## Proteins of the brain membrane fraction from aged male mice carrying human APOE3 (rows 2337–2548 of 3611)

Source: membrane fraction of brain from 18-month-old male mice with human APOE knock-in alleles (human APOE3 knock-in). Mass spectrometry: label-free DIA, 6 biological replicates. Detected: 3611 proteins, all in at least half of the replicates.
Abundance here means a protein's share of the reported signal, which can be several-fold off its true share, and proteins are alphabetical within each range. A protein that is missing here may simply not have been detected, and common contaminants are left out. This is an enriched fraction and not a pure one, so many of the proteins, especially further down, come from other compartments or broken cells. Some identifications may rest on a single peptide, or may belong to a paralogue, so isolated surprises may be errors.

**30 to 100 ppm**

| gene | protein name | usual location |
| --- | --- | --- |
| Abhd14b | Putative protein-lysine deacylase ABHD14B | cytoplasm and nucleus |
| Acadsb | Short/branched chain specific acyl-CoA dehydrogenase, mitochondrial | mitochondrion |
| Adcy8 | Adenylate cyclase type 8 | cell membrane and basolateral cell membrane |
| Adgra1 | Adhesion G protein-coupled receptor A1 | membrane |
| Adgrb1 | Adhesion G protein-coupled receptor B1 | cell membrane and cell projection |
| Adss2 | Adenylosuccinate synthetase isozyme 2 | cytoplasm and mitochondrion |
| Ahi1 | Jouberin | cytoplasm and cytoskeleton |
| Ak2 | Adenylate kinase 2, mitochondrial | mitochondrion |
| Alad | Delta-aminolevulinic acid dehydratase | cytoplasm and cytosol |
| Anpep | Aminopeptidase N | cell membrane |
| Ap1s1 | AP-1 complex subunit sigma-1A | Golgi and cytoplasmic vesicle membrane |
| Arhgap22 | Rho GTPase-activating protein 22 | cytoplasm and nucleus |
| Arhgap39 | Rho GTPase-activating protein 39 | nucleus |
| Arl1 | ADP-ribosylation factor-like protein 1 | Golgi and membrane |
| Arl3 | ADP-ribosylation factor-like protein 3 | Golgi and cytoplasm |
| Astn2 | Astrotactin-2 | membrane and perikaryon |
| Atl3 | Atlastin-3 | endoplasmic reticulum |
| Atp5mc2 | ATP synthase F(0) complex subunit C2, mitochondrial | mitochondrion |
| Atxn10 | Ataxin-10 | cytoplasm and perinuclear region |
| Bckdha | 2-oxoisovalerate dehydrogenase subunit alpha, mitochondrial | mitochondrion |
| Bclaf1 | Bcl-2-associated transcription factor 1 | cytoplasm and nucleus |
| Bgn | Biglycan | secreted and extracellular space |
| Bpnt2 | Golgi-resident adenosine 3',5'-bisphosphate 3'-phosphatase | Golgi |
| Cacnb3 | Voltage-dependent L-type calcium channel subunit beta-3 | cytoplasm |
| Capn2 | Calpain-2 catalytic subunit | cytoplasm and cell membrane |
| Ccar1 | Cell division cycle and apoptosis regulator protein 1 | cytoplasm and perinuclear region |
| Ccdc22 | Coiled-coil domain-containing protein 22 | endosome and cytoplasm |
| Cdc42se2 | CDC42 small effector protein 2 | cytoplasm and cytoskeleton |
| Cdk18 | Cyclin-dependent kinase 18 |  |
| Cdv3 | Protein CDV3 | cytoplasm |
| Chmp3 | Charged multivesicular body protein 3 | cytoplasm and cytosol |
| Chrm1 | Muscarinic acetylcholine receptor M1 | cell membrane and postsynaptic cell membrane |
| Chrm4 | Muscarinic acetylcholine receptor M4 | cell membrane and postsynaptic cell membrane |
| Cmip | C-Maf-inducing protein | nucleus and cytoplasm |
| Cntn4 | Contactin-4 | cell membrane and secreted |
| Coasy | Bifunctional coenzyme A synthase | cytoplasm and mitochondrion |
| Col11a1 | Collagen alpha-1(XI) chain | secreted and extracellular space |
| Col1a2 | Collagen alpha-2(I) chain | secreted and extracellular space |
| Coq3 | Ubiquinone biosynthesis O-methyltransferase, mitochondrial | mitochondrion |
| Cox20 | Cytochrome c oxidase assembly protein COX20, mitochondrial | mitochondrion |
| Cpne1 | Copine-1 | nucleus and cytoplasm |
| Csnk1g3 | Casein kinase I isoform gamma-3 | cytoplasm |
| Cstb | Cystatin-B | cytoplasm |
| Cstf2 | Cleavage stimulation factor subunit 2 | nucleus |
| Ctnna3 | Catenin alpha-3 | cytoplasm and cytoskeleton |
| Daam1 | Disheveled-associated activator of morphogenesis 1 | cytoplasm and cytoskeleton |
| Dab2ip | Disabled homolog 2-interacting protein | cytoplasm and cell membrane |
| Dag1 | Dystroglycan 1 | secreted and extracellular space |
| Dgkg | Diacylglycerol kinase gamma | membrane and cytoplasm |
| Dguok | Deoxyguanosine kinase, mitochondrial | mitochondrion and cytoplasm |
| Dhcr7 | 7-dehydrocholesterol reductase | endoplasmic reticulum |
| Dkc1 | H/ACA ribonucleoprotein complex subunit DKC1 | nucleus and nucleolus |
| Dmd | Dystrophin | cell membrane and sarcolemma |
| Dnah17 | Dynein axonemal heavy chain 17 | cytoplasm and cytoskeleton |
| Dock10 | Dedicator of cytokinesis protein 10 | nucleus and cytoplasm |
| Dock3 | Dedicator of cytokinesis protein 3 | cytoplasm |
| Dock4 | Dedicator of cytokinesis protein 4 | cell membrane and cytoplasm |
| Echdc1 | Ethylmalonyl-CoA decarboxylase | cytoplasm and cytosol |
| Efr3a | Protein EFR3 homolog A | cell membrane and cytoplasm |
| Ehbp1 | EH domain-binding protein 1 | cytoplasm and membrane |
| Eif2s3x | Eukaryotic translation initiation factor 2 subunit 3, X-linked | cytoplasm and cytosol |
| Eif3c | Eukaryotic translation initiation factor 3 subunit C | cytoplasm |
| Eif3l | Eukaryotic translation initiation factor 3 subunit L | cytoplasm |
| Eif4g1 | Eukaryotic translation initiation factor 4 gamma 1 | cytoplasm and nucleus |
| Elmo1 | Engulfment and cell motility protein 1 | cytoplasm and cell membrane |
| Eloc | Elongin-C | nucleus |
| Emc2 | ER membrane protein complex subunit 2 | endoplasmic reticulum |
| Ephb2 | Ephrin type-B receptor 2 | cell membrane and cell projection |
| Erbin | Erbin | cell junction and hemidesmosome |
| Erp44 | Endoplasmic reticulum resident protein 44 | endoplasmic reticulum |
| Fabp7 | Fatty acid-binding protein, brain | cytoplasm |
| Fam171b | Protein FAM171B | cytoplasmic granule and membrane |
| Fermt2 | Fermitin family homolog 2 | cytoplasm and cell cortex |
| Fkbp4 | Peptidyl-prolyl cis-trans isomerase FKBP4 | cytoplasm and cytosol |
| Fyttd1 | UAP56-interacting factor | nucleus and nucleoplasm |
| Gart | Trifunctional purine biosynthetic protein adenosine-3 |  |
| Gcn1 | Stalled ribosome sensor GCN1 | cytoplasm |
| Glipr2 | Golgi-associated plant pathogenesis-related protein 1 | Golgi |
| Golt1b | Vesicle transport protein GOT1B | Golgi |
| Gpr37l1 | G-protein coupled receptor 37-like 1 | cell membrane and cell projection |
| Gspt1 | Eukaryotic peptide chain release factor GTP-binding subunit ERF3A |  |
| Gsto1 | Glutathione S-transferase omega-1 | cytoplasm and cytosol |
| Gtpbp1 | GTP-binding protein 1 | cytoplasm |
| Hap1 | Huntingtin-associated protein 1 | cytoplasm and presynapse |
| Hax1 | HCLS1-associated protein X-1 | mitochondrion and endoplasmic reticulum |
| Hccs | Holocytochrome c-type synthase | mitochondrion and membrane |
| Hdgf | Hepatoma-derived growth factor | nucleus and cytoplasm |
| Hdhd3 | Haloacid dehalogenase-like hydrolase domain-containing protein 3 |  |
| Hdlbp | Vigilin | cytoplasm and nucleus |
| Hebp1 | Heme-binding protein 1 | cytoplasm |
| Hook3 | Protein Hook homolog 3 | cytoplasm and cytoskeleton |
| Hsd11b1 | 11-beta-hydroxysteroid dehydrogenase 1 | endoplasmic reticulum |
| Huwe1 | E3 ubiquitin-protein ligase HUWE1 | cytoplasm and nucleus |
| Ilk | Scaffold protein ILK | cell junction and focal adhesion |
| Ist1 | IST1 homolog | cytoplasmic vesicle and cytoplasm |
| Itpr2 | Inositol 1,4,5-trisphosphate-gated calcium channel ITPR2 | endoplasmic reticulum and cytoplasmic vesicle |
| Kars1 | Lysine--tRNA ligase | cytoplasm and cytosol |
| Kcnj3 | G protein-activated inward rectifier potassium channel 1 | membrane |
| Krt18 | Keratin, type I cytoskeletal 18 | nucleus and cytoplasm |
| Krt19 | Keratin, type I cytoskeletal 19 |  |
| Lama2 | Laminin subunit alpha-2 | secreted and extracellular space |
| Larp1 | La-related protein 1 | cytoplasm and cytoplasmic granule |
| Lgalsl | Galectin-related protein |  |
| Lnpep | Leucyl-cystinyl aminopeptidase | cell membrane and endomembrane system |
| Lrrtm1 | Leucine-rich repeat transmembrane neuronal protein 1 | cell membrane and postsynaptic cell membrane |
| Lsm8 | U6 snRNA-associated Sm-like protein LSm8 | nucleus |
| Luc7l2 | Putative RNA-binding protein Luc7-like 2 | nucleus and nucleoplasm |
| Manf | Mesencephalic astrocyte-derived neurotrophic factor | secreted and endoplasmic reticulum |
| Mapk8ip3 | C-Jun-amino-terminal kinase-interacting protein 3 | cytoplasm and Golgi |
| Mark3 | MAP/microtubule affinity-regulating kinase 3 | cell membrane and cell projection |
| Mat2a | S-adenosylmethionine synthase isoform type-2 |  |
| Mavs | Mitochondrial antiviral-signaling protein | mitochondrion and peroxisome |
| Mcub | Calcium uniporter regulatory subunit MCUb, mitochondrial | mitochondrion |
| Mlycd | Malonyl-CoA decarboxylase, mitochondrial | cytoplasm and mitochondrion |
| Mmgt1 | ER membrane protein complex subunit 5 | endoplasmic reticulum and Golgi |
| Mrpl10 | Large ribosomal subunit protein uL10m | mitochondrion |
| Mrpl4 | Large ribosomal subunit protein uL4m | mitochondrion |
| Mrpl55 | Large ribosomal subunit protein mL55 | mitochondrion |
| Msrb2 | Methionine-R-sulfoxide reductase B2, mitochondrial | mitochondrion |
| Mtor | Serine/threonine-protein kinase mTOR | lysosome and endoplasmic reticulum |
| Nedd4 | E3 ubiquitin-protein ligase NEDD4 | cytoplasm and nucleus |
| Nova1 | RNA-binding protein Nova-1 | nucleus |
| Npc1 | NPC intracellular cholesterol transporter 1 | late endosome membrane and lysosome |
| Osbpl2 | Oxysterol-binding protein-related protein 2 | cytoplasm and cytosol |
| Oxsm | 3-oxoacyl-[acyl-carrier-protein] synthase, mitochondrial | mitochondrion |
| Pacsin3 | Protein kinase C and casein kinase II substrate protein 3 | cytoplasm and cell membrane |
| Pde4d | 3',5'-cyclic-AMP phosphodiesterase 4D | cytoplasm and membrane |
| Penk | Proenkephalin-A | cytoplasmic vesicle and secretory vesicle |
| Pfdn2 | Prefoldin subunit 2 | nucleus and cytoplasm |
| Pitrm1 | Presequence protease, mitochondrial | mitochondrion |
| Plppr3 | Phospholipid phosphatase-related protein type 3 | membrane |
| Plxna2 | Plexin-A2 | cell membrane |
| Ppil1 | Peptidyl-prolyl cis-trans isomerase-like 1 | nucleus |
| Ppm1l | Protein phosphatase 1L | membrane |
| Ppp5c | Serine/threonine-protein phosphatase 5 | nucleus and cytoplasm |
| Prep | Prolyl endopeptidase | cytoplasm |
| Prickle2 | Prickle-like protein 2 | nucleus |
| Prkaa2 | 5'-AMP-activated protein kinase catalytic subunit alpha-2 | cytoplasm and nucleus |
| Psmb7 | Proteasome subunit beta type-7 | cytoplasm and nucleus |
| Psmd4 | 26S proteasome non-ATPase regulatory subunit 4 |  |
| Psmd6 | 26S proteasome non-ATPase regulatory subunit 6 |  |
| Psmd7 | 26S proteasome non-ATPase regulatory subunit 7 |  |
| Ptdss1 | Phosphatidylserine synthase 1 | endoplasmic reticulum |
| Ptges3 | Prostaglandin E synthase 3 | cytoplasm |
| Ptk2 | Focal adhesion kinase 1 | cell junction and focal adhesion |
| Ptms | Parathymosin |  |
| Ptrh2 | Peptidyl-tRNA hydrolase 2, mitochondrial | mitochondrion |
| Ralgapb | Ral GTPase-activating protein subunit beta |  |
| Rangap1 | Ran GTPase-activating protein 1 | cytoplasm and nucleus |
| Rap1gap2 | Rap1 GTPase-activating protein 2 | cytoplasm |
| Rars1 | Arginine--tRNA ligase, cytoplasmic | cytoplasm and cytosol |
| Rasgrp2 | RAS guanyl-releasing protein 2 | cytoplasm and cytosol |
| Reep1 | Receptor expression-enhancing protein 1 | membrane and mitochondrion |
| Rer1 | Protein RER1 | Golgi |
| Retreg3 | Reticulophagy regulator 3 | endoplasmic reticulum |
| Rnf126 | E3 ubiquitin-protein ligase RNF126 | cytoplasm and nucleus |
| Rrbp1 | Ribosome-binding protein 1 | endoplasmic reticulum |
| Rsu1 | Ras suppressor protein 1 |  |
| S100a16 | Protein S100-A16 | nucleus and nucleolus |
| Scfd1 | Sec1 family domain-containing protein 1 | cytoplasm and endoplasmic reticulum |
| Scyl2 | SCY1-like protein 2 | cytoplasmic vesicle and clathrin-coated vesicle |
| Sdcbp | Syntenin-1 | cell junction and focal adhesion |
| Selenot | Thioredoxin reductase-like selenoprotein T | endoplasmic reticulum |
| Serbp1 | SERPINE1 mRNA-binding protein 1 | cytoplasm and nucleus |
| Sgsm1 | Small G protein signaling modulator 1 | Golgi and cytoplasm |
| Sh3gl1 | Endophilin-A2 | cytoplasm and early endosome membrane |
| Sh3kbp1 | SH3 domain-containing kinase-binding protein 1 | cytoplasm and cytoskeleton |
| Slc25a31 | ADP/ATP translocase 4 | mitochondrion and membrane |
| Slc25a40 | Mitochondrial glutathione transporter SLC25A40 | mitochondrion |
| Slc25a42 | Mitochondrial coenzyme A transporter SLC25A42 | mitochondrion |
| Slc30a1 | Proton-coupled zinc antiporter SLC30A1 | cell membrane and basolateral cell membrane |
| Slc4a3 | Anion exchange protein 3 | cell membrane |
| Slc6a4 | Sodium-dependent serotonin transporter | cell membrane and endomembrane system |
| Slc7a10 | Asc-type amino acid transporter 1 | cell membrane |
| Slmap | Sarcolemmal membrane-associated protein | cell membrane and sarcolemma |
| Smc1a | Structural maintenance of chromosomes protein 1A | nucleus and chromosome |
| Snx2 | Sorting nexin-2 | early endosome membrane and cell projection |
| Ssh2 | Protein phosphatase Slingshot homolog 2 | cytoplasm and cytoskeleton |
| Strip1 | Striatin-interacting protein 1 | cytoplasm |
| Strn4 | Striatin-4 | cytoplasm and membrane |
| Stt3b | Dolichyl-diphosphooligosaccharide--protein glycosyltransferase subunit STT3B | endoplasmic reticulum |
| Sugp2 | SURP and G-patch domain-containing protein 2 | nucleus |
| Sult4a1 | Sulfotransferase 4A1 | cytoplasm |
| Suox | Sulfite oxidase, mitochondrial | mitochondrion |
| Sv2c | Synaptic vesicle glycoprotein 2C | cytoplasmic vesicle and secretory vesicle |
| Synrg | Synergin gamma | cytoplasm and cytosol |
| Taok2 | Serine/threonine-protein kinase TAO2 | cytoplasmic vesicle membrane and cytoplasm |
| Tapt1 | Transmembrane anterior posterior transformation protein 1 | cytoplasm and cytoskeleton |
| Tbc1d24 | TBC1 domain family member 24 | cell membrane and cytoplasm |
| Tbrg4 | FAST kinase domain-containing protein 4 | mitochondrion |
| Thop1 | Thimet oligopeptidase | cytoplasm |
| Tial1 | Nucleolysin TIAR | nucleus and cytoplasm |
| Timm17b | Mitochondrial import inner membrane translocase subunit Tim17-B | mitochondrion |
| Timm23 | Mitochondrial import inner membrane translocase subunit Tim23 | mitochondrion |
| Tiprl | TIP41-like protein | cytoplasm |
| Tmem143 | Transmembrane protein 143 | membrane |
| Tns1 | Tensin-1 | cell surface and cell junction |
| Tomm34 | Mitochondrial import receptor subunit TOM34 | cytoplasm and mitochondrion |
| Tp53bp1 | TP53-binding protein 1 | nucleus and chromosome |
| Tpp2 | Tripeptidyl-peptidase 2 | cytoplasm and nucleus |
| Trappc4 | Trafficking protein particle complex subunit 4 | postsynaptic cell membrane and Golgi |
| Trappc9 | Trafficking protein particle complex subunit 9 | Golgi and endoplasmic reticulum |
| Ttc19 | Tetratricopeptide repeat protein 19, mitochondrial | mitochondrion |
| Ufd1 | Ubiquitin recognition factor in ER-associated degradation protein 1 | nucleus and cytoplasm |
| Uqcc2 | Ubiquinol-cytochrome c reductase complex assembly factor 2 | mitochondrion |
| Usp7 | Ubiquitin carboxyl-terminal hydrolase 7 | nucleus and cytoplasm |
| Utp14a | U3 small nucleolar RNA-associated protein 14 homolog A | nucleus and nucleolus |
| Vcam1 | Vascular cell adhesion protein 1 | cell membrane and secreted |
| Vti1b | Vesicle transport through interaction with t-SNAREs homolog 1B | early endosome membrane and late endosome membrane |
| Wasl | Actin nucleation-promoting factor WASL | cytoplasm and cytoskeleton |
| Wdr11 | WD repeat-containing protein 11 | cytoplasm and cytoskeleton |
| Xpnpep1 | Xaa-Pro aminopeptidase 1 | cytoplasm and cytosol |